Chromatin structure-remodeling complex subunit SFH1 (SFH1) in Saccharomyces cerevisiae

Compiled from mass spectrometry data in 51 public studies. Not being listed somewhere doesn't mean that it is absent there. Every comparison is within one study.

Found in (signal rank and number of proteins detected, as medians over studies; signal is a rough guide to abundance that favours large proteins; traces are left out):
- meiotic cells | no. 1300 of 2600 (1 study)
- cultured cells | no. 1600 of 3600 (45 studies, middle half 1400 to 1900)
- colonies | no. 1400 of 2500 (1 study)

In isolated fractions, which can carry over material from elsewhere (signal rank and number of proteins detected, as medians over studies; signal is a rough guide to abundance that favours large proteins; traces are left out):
- cultured cells, chromatin | no. 470 of 4300 (2 studies, 440 to 500)
- cultured cells, nucleus | no. 810 of 3300 (1 study)
- cultured cells, 24,000 g pellet | no. 830 of 3400 (1 study)
- cultured cells, 12,000 g pellet | no. 970 of 3600 (1 study)
- cultured cells, 1,000 g pellet | no. 1000 of 3900 (1 study)
- cultured cells, 6,000 g pellet | no. 1100 of 4000 (1 study)
- cultured cells, 3,000 g pellet | no. 1100 of 3900 (1 study)

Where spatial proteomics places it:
- nucleus | yeast cells

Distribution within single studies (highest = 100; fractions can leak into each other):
- fractions of cultured cells: 1,000 g pellet 100, 6,000 g pellet 92, 3,000 g pellet 86, 24,000 g pellet 76, down to cytosol 13

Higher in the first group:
- Hsf1 depletion with Msn2/Msn4 deletion vs wild type, at 37 °C for 60 min, in Saccharomyces cerevisiae cells: 1.6-fold (n=3)

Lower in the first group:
- tunicamycin (4 h) vs untreated, in wild-type Saccharomyces cerevisiae cells grown in SCD medium: 1.5-fold (n=4)
- 46 °C for 30 min vs 25 °C, in soluble fraction of Saccharomyces cerevisiae cultures: 5.3-fold (n=3)
- Zeocin vs untreated, in wild-type cells, in chromatin fraction of alpha-factor G1-arrested Saccharomyces cerevisiae cells: 3.3-fold (n=3)

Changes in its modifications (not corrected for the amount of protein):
- S410 phosphorylation (Q06168): nitrogen starvation vs exponential growth, wild type, in Saccharomyces cerevisiae wild-type cells grown in synthetic dextrose complete medium: 1.8-fold higher (n=6)